== Drosophila melanogaster [Pyruvate dehydrogenase (acetyl-transferring)] kinase, mitochondrial (Pdk) ==

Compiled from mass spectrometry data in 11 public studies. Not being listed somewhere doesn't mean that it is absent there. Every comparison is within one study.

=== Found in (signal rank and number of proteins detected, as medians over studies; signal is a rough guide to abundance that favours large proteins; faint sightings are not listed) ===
prepupa  #1600 of 6900 (1 study)
head  #1400 of 4600 (4 studies, 500 to 2200)
larva  #1600 of 5100 (2 studies, 1600 to 1700)
whole body  #2000 of 4900 (2 studies, 2000 to 2100)
S2R+ cells  #2900 of 4200 (1 study)

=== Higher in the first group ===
dissected guts of adult male Drosophila melanogaster | P. entomophila infection (6 h) vs uninfected | 1.8× (n=5)
dissected guts of adult male Drosophila melanogaster | P. entomophila infection (16 h) vs uninfected | 1.6× (n=5)
dissected guts of adult female Drosophila melanogaster | P. entomophila infection (16 h) vs uninfected | 2× (n=5)
indirect flight muscles of adult Drosophila melanogaster | salm knockdown vs wild type | 2.1× (n=2)
Drosophila melanogaster prepupae | Lsp2 knockdown vs control | 1.6× (n=6)

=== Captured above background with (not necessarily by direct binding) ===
NeutrAvidin pull-downs of biotinylated proteins from fat body of Drosophila melanogaster larvae 6 h after wing imaginal disc ablation | Golgi Mgat2-TurboID vs cytosolic V5-TurboID labeling | 3.5× (n=3)
NeutrAvidin pull-downs of biotinylated proteins from fat body of Drosophila melanogaster larvae 6 h after wing imaginal disc ablation | ER BirA*G3-ER vs cytosolic V5-TurboID labeling | 2.3× (n=3)